**Os01g0133400 – Os01g0133400 protein in Oryza sativa**

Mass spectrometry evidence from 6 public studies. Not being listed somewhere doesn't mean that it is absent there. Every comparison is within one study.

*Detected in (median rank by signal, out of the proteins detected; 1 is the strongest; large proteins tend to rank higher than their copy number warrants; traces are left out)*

seed: no. 330 of 6000 (1 study)
leaf: no. 1200 of 7500 (3 studies, 980 to 1900)
seedling: no. 1800 of 4200 (1 study)
shoot (Oryza sativa with Rhizoctonia solani): no. 2100 of 4300 (1 study)
shoot: no. 2500 of 4300 (1 study)

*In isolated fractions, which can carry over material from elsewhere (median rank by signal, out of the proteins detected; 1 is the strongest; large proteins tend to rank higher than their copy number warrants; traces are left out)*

mature grain, starch granules: no. 84 of 1200 (1 study)

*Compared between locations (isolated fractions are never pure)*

seed vs leaf [Oryza sativa]: 5.2-fold higher (n=3)